# Short-chain fatty acids in feces of adults at risk for colorectal cancer before mineral supplementation

Stool was collected from adults at elevated risk of colorectal cancer at the start of a 90-day phase I trial, before any supplement was given. The trial compared calcium alone, Aquamin (a calcium-rich multimineral supplement) and a maltodextrin placebo, and samples from all three arms are pooled here. Short-chain fatty acids are made mainly by colonic bacteria fermenting undigested carbohydrate and protein. Butyrate in particular is a fuel for colonocytes and is thought to protect against colorectal cancer.

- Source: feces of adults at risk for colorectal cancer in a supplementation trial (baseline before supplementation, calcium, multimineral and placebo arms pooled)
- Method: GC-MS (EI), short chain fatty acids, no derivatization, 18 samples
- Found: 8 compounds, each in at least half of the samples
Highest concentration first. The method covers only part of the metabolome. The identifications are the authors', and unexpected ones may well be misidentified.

rank	metabolite
1	Acetic acid
2	Propionic acid
3	Butyric acid
4	Valeric acid
5	Isovaleric acid
6	Octanoic acid
7	Hexanoic acid
8	Heptanoic acid

Acetic acid is by far the most abundant, followed by propionic and butyric acids, which is the usual order of the three main products of fibre fermentation in the human colon. Isovaleric acid comes mostly from bacterial breakdown of leucine, so it mainly reflects protein fermentation. Medium-chain acids such as hexanoic and octanoic acid are present at low levels.